TG 22:5_32:2

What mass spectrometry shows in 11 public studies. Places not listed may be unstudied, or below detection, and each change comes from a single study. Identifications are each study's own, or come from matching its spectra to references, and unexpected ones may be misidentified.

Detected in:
blood plasma (Homo sapiens)  3 studies
liver (Mus musculus)  2 studies
blood serum (Homo sapiens)  1 study
umbilical cord blood plasma (Homo sapiens)  1 study
A549 cells (Homo sapiens)  1 study
liver tumor (Mus musculus)  1 study
white adipose tissue (Myotis lucifugus)  1 study

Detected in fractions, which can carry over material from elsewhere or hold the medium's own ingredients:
SH-SY5Y cells, endolysosomes (Homo sapiens)  1 study

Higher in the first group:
TLR2 ligand (48 h) vs no ligand, both preloaded with acetylated LDL [bone marrow-derived macrophages from male C57BL/6J mice]: 2× (n=4)
TLR3 ligand (48 h) vs no ligand, both preloaded with acetylated LDL [bone marrow-derived macrophages from male C57BL/6J mice]: 4.9× (n=4)
TLR4 ligand (48 h) vs no ligand, both preloaded with acetylated LDL [bone marrow-derived macrophages from male C57BL/6J mice]: 8.3× (n=4)
TLR7 ligand (48 h) vs no ligand, both preloaded with acetylated LDL [bone marrow-derived macrophages from male C57BL/6J mice]: 8.1× (n=4)
TLR9 ligand (48 h) vs no ligand, both preloaded with acetylated LDL [bone marrow-derived macrophages from male C57BL/6J mice]: 1.9× (n=4)
high fat diet vs control diet, both PBS injected [liver of adult male C57BL/6N mice]: 4.9× (n=4)